Title: Protein changes in human HFFF-TERT fibroblasts 4 h after vaccinia virus infection

Telomerase-immortalized human foreskin fibroblasts were infected with vaccinia virus strain Western Reserve at a multiplicity of 5 for 4 hours and compared with mock-infected cells harvested at 18 hours. At this stage the virus expresses its early genes, many of which encode immune-evasion proteins that counter interferon, NF-κB and inflammatory signalling.

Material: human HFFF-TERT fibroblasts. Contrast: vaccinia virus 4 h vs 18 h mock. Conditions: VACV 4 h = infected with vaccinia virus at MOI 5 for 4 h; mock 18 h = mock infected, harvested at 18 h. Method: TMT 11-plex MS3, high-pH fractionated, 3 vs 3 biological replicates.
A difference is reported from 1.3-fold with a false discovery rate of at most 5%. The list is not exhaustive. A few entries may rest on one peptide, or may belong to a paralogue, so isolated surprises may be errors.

Of 8243 proteins tested, 121 were higher and 29 lower in “VACV 4 h” than in “mock 18 h”.

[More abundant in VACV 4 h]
OPG200 (Protein OPG200): 15×, 3/3 agree; OPG067 (Protein OPG067): 12×, 3/3 agree; OPG163 (Protein OPG163): 12×, 3/3 agree; OPG188 (Poxin): 11×, 3/3 agree; OPG039 (Interferon antagonist OPG040): 10×, 3/3 agree; VACWR178 (Protein A52): 9.9×, 3/3 agree; OPG022 (Interleukin-18-binding protein): 8.9×, 3/3 agree; OPG055 (Protein OPG055): 8.9×, 3/3 agree; OPG30 (Protein OPG030): 8.6×, 3/3 agree; OPG178 (Thymidylate kinase): 8.3×, 3/3 agree; OPG044 (Protein K7): 7.9×, 3/3 agree; OPG198 (Pseudokinase OPG198): 7.9×, 3/3 agree; OPG170 (Protein OPG170): 7.8×, 3/3 agree.
OPG165 (Protein OPG165): 7.6×, 3/3 agree; VACWR034 (Protein K3): 7.4×, 3/3 agree; VACWR173 (Protein A47): 7.3×, 3/3 agree; OPG199 (Serine proteinase inhibitor 2): 7.2×, 3/3 agree; OPG027 (Interferon antagonist OPG027): 6.8×, 3/3 agree; OPG024 (OPG024 protein): 6.6×, 3/3 agree; OPG038 (Early protein OPG038): 6.3×, 3/3 agree; OPG197 (Protein OPG197): 6.3×, 3/3 agree; OPG159 (Protein OPG159): 6.2×, 3/3 agree; OPG089 (Putative nuclease OPG089): 6.1×, 3/3 agree; OPG173 (Protein OPG173): 6.1×, 3/3 agree; OPG034 (Protein OPG034): 6×, 3/3 agree; OPG080 (Ribonucleoside-diphosphate reductase large subunit): 6×, 3/3 agree.
OPG019 (Pro-Viral epidermal growth factor): 5.9×, 3/3 agree; OPG051 (Protein OPG051): 5.9×, 3/3 agree; OPG066 (DNA-directed RNA polymerase 30 kDa polypeptide): 5.6×, 3/3 agree; OPG174 (3 beta-hydroxysteroid dehydrogenase/Delta 5-->4-isomerase): 5.4×, 3/3 agree; OPG056 (Protein OPG056): 5.3×, 3/3 agree; OPG061 (Protein OPG061): 5.2×, 3/3 agree; OPG150 (Intermediate transcription factor 3 large subunit): 5.1×, 3/3 agree; p28 (Truncated p28 protein): 4.9×, 2/2 agree; OPG191 (Protein OPG191): 4.9×, 3/3 agree; VACWR165 (Protein A40): 4.7×, 3/3 agree; OPG204 (Soluble interferon alpha/beta receptor OPG204): 4.5×, 3/3 agree; OPG124 (mRNA-capping enzyme regulatory subunit OPG124): 4.5×, 3/3 agree; OPG102 (Cap-specific mRNA (nucleoside-2'-O-)-methyltransferase): 4.4×, 3/3 agree.
OPG045 (Apoptosis regulator OPG045): 4.4×, 3/3 agree; OPG037 (Inhibitor of Apoptosis OPG037): 4.4×, 3/3 agree; OPG101 (Thymidine kinase): 4.4×, 3/3 agree; OPG031 (Protein C4): 4.3×, 3/3 agree; VACWR198 (Protein B17): 4.3×, 3/3 agree; OPG074 (Protein OPG074): 4.2×, 3/3 agree; OPG176 (Protein OPG176): 4.1×, 3/3 agree; OPG149 (Resolvase OPG149): 4.1×, 2/2 agree; OPG181 (Protein OPG181): 4×, 3/3 agree; OPG029 (IFN signaling evasion protein OPG029): 3.9×, 3/3 agree; OPG065 (RNA-binding protein OPG065): 3.9×, 3/3 agree; OPG164 (Protein OPG164): 3.9×, 3/3 agree; OPG116 (Uracil-DNA glycosylase): 3.8×, 3/3 agree.
OPG187 (B1 kinase): 3.7×, 3/3 agree; OPG048 (Ribonucleoside-diphosphate reductase small chain): 3.6×, 3/3 agree; OPG156 (DNA-directed RNA polymerase 35 kDa subunit): 3.5×, 3/3 agree; OPG153 (Envelop protein OPG153): 3.4×, 3/3 agree; OPG193 (Soluble interferon gamma receptor OPG193): 3.4×, 3/3 agree; VACWR026 (Kelch repeat protein C2): 3.4×, 3/3 agree; OPG113 (mRNA-capping enzyme catalytic subunit): 3.4×, 3/3 agree; OPG079 (Protein OPG079): 3.4×, 3/3 agree; OPG110 (Late transcription elongation factor OPG110): 3.3×, 3/3 agree; OPG105 (DNA-directed RNA polymerase 147 kDa polypeptide): 3.2×, 3/3 agree; OPG117 (Uncoating factor OPG117): 3×, 3/3 agree; OPG063 (Poly(A) polymerase catalytic subunit): 3×, 3/3 agree; OPG064 (Protein OPG064): 3×, 3/3 agree.
OPG087 (Late transcription elongation factor OPG087): 2.9×, 3/3 agree; OPG071 (DNA polymerase): 2.9×, 3/3 agree; OPG131 (DNA-directed RNA polymerase 19 kDa subunit): 2.7×, 3/3 agree; OPG119 (DNA-directed RNA polymerase 18 kDa subunit): 2.6×, 3/3 agree; OPG001 (Inactive chemokine-binding protein): 2.6×, 3/3 agree; OPG208 (Serine proteinase inhibitor 1): 2.6×, 3/3 agree; PTGS2 (Prostaglandin G/H synthase 2) from Homo sapiens: 2.6×, 2/2 agree; OPG049 (Protein OPG049): 2.6×, 3/3 agree; OPG090 (DNA-directed RNA polymerase 7 kDa subunit): 2.5×, 3/3 agree; EGR1 (Early growth response protein 1) from Homo sapiens: 2.5×, 3/3 agree; KBTB1 (Kelch repeat and BTB domain-containing protein A55): 2.4×, 3/3 agree; OPG151 (DNA-directed RNA polymerase 133 kDa polypeptide): 2.4×, 3/3 agree; OPG084 (RNA helicase NPH-II): 2.4×, 3/3 agree.
VACWR010 (Protein C10): 2.3×, 3/3 agree; DUSP1 (Dual specificity protein phosphatase 1) from Homo sapiens: 2.3×, 2/2 agree; DISC1 (Disrupted in schizophrenia 1 protein) from Homo sapiens: 2.3×, 2/2 agree; OPG130 (39kDa core protein OPG130): 2.3×, 3/3 agree; OPG180 (DNA ligase): 2.3×, 3/3 agree; OPG072 (Probable FAD-linked sulfhydryl oxidase OPG072): 2.3×, 3/3 agree; OPG098 (Core protein VP8): 2.2×, 3/3 agree; TNFRSF10D (Tumor necrosis factor receptor superfamily member 10D) from Homo sapiens: 2.2×, 3/3 agree; OPG106 (Dual specificity protein phosphatase OPG106): 2.1×, 3/3 agree; BNIP3 (BCL2/adenovirus E1B 19 kDa protein-interacting protein 3) from Homo sapiens: 2×, 3/3 agree; OPG135 (Virion membrane protein OPG135): 2×, 3/3 agree; CCN2 (CCN family member 2) from Homo sapiens: 2×, 3/3 agree; OPG136 (Major core protein OPG136 precursor): 1.9×, 3/3 agree.
ETS2 (Protein C-ets-2) from Homo sapiens: 1.9×, 3/3 agree; OPG082 (Telomere-binding protein OPG082): 1.9×, 3/3 agree; OPG209 (Protein OPG209): 1.9×, 2/2 agree; JUNB (Transcription factor JunB) from Homo sapiens: 1.9×, 3/3 agree; OPG145 (Transcript termination protein OPG145): 1.8×, 3/3 agree; TNFRSF12A (Tumor necrosis factor receptor superfamily member 12A) from Homo sapiens: 1.7×, 3/3 agree; CRIM1 (Cysteine-rich motor neuron 1 protein) from Homo sapiens: 1.7×, 3/3 agree; OPG035 (Protein OPG035): 1.7×, 3/3 agree; LRP12 (Low-density lipoprotein receptor-related protein 12) from Homo sapiens: 1.7×, 3/3 agree; OPG070 (Protein OPG070): 1.7×, 3/3 agree; SERPINE1 (Plasminogen activator inhibitor 1) from Homo sapiens: 1.7×, 3/3 agree; OPG097 (Protein OPG097): 1.6×, 3/3 agree; OPG129 (Major core protein OPG129): 1.6×, 3/3 agree.
OPG133 (Early transcription factor 82 kDa subunit): 1.6×, 3/3 agree; OPG154 (Protein OPG154): 1.6×, 3/3 agree; FOSL2 (Fos-related antigen 2) from Homo sapiens: 1.6×, 3/3 agree; TMEM41B (Transmembrane protein 41B) from Homo sapiens: 1.5×, 3/3 agree; ETS1 (Protein C-ets-1) from Homo sapiens: 1.5×, 3/3 agree; VACWR085 (Assembly protein G7): 1.5×, 3/3 agree; OPG109 (RNA polymerase-associated transcription-specificity factor RAP94): 1.5×, 3/3 agree; MORF4L2 (Mortality factor 4-like protein 2) from Homo sapiens: 1.5×, 3/3 agree; SLC38A2 (Sodium-coupled neutral amino acid symporter 2) from Homo sapiens: 1.5×, 3/3 agree; OPG062 (Phosphoprotein OPG062): 1.4×, 3/3 agree; OPG144 (Virion membrane protein OPG144 precursor): 1.4×, 3/3 agree; SPRY4 (Protein sprouty homolog 4) from Homo sapiens: 1.4×, 3/3 agree; OPG111 (DNA topoisomerase 1B): 1.4×, 3/3 agree.
FOSL1 (Fos-related antigen 1) from Homo sapiens: 1.4×, 3/3 agree; OPG108 (Envelope protein OPG108): 1.4×, 3/3 agree; SLC2A3 (Solute carrier family 2, facilitated glucose transporter member 3) from Homo sapiens: 1.3×, 3/3 agree; LOX (Protein-lysine 6-oxidase) from Homo sapiens: 1.3×, 3/3 agree.

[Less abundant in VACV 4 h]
HMGCR: 3.4×, 3/3 agree; TWIST2: 2.6×, 3/3 agree; IFIT5: 2.4×, 3/3 agree; LRRC17: 2×, 3/3 agree; TXNIP: 1.9×, 3/3 agree; CITED2: 1.9×, 2/2 agree; IFIT1: 1.8×, 3/3 agree; IFIT2: 1.6×, 3/3 agree; AR: 1.6×, 3/3 agree; EPB41L5: 1.6×, 3/3 agree; CDKN1B: 1.6×, 3/3 agree.
PDCD4: 1.6×, 3/3 agree; GPC1: 1.5×, 3/3 agree; STMN4: 1.5×, 3/3 agree; TCF4: 1.5×, 3/3 agree; AHR: 1.5×, 3/3 agree; GAS1: 1.5×, 3/3 agree; FRMD6: 1.4×, 3/3 agree; EPHA4: 1.4×, 3/3 agree; TRIM22: 1.4×, 3/3 agree; NEO1: 1.4×, 3/3 agree; COL6A2: 1.4×, 3/3 agree.
IGFBP4: 1.4×, 3/3 agree; CREB3L1: 1.4×, 3/3 agree; PTMS: 1.4×, 3/3 agree; FDPS: 1.3×, 3/3 agree; EPHB4: 1.3×, 3/3 agree; COL6A1: 1.3×, 3/3 agree; PTPRS: 1.3×, 3/3 agree.

The increases are almost all viral early proteins, including an interleukin-18-binding protein, a serine proteinase inhibitor, the cGAMP-degrading poxin and interferon antagonists. Because viral proteins are absent from uninfected cells, their fold changes are measured against background signal and understate the true increase. Among host proteins, the interferon-induced IFIT1, IFIT2 and IFIT5 and the sterol-synthesis enzyme HMGCR decrease.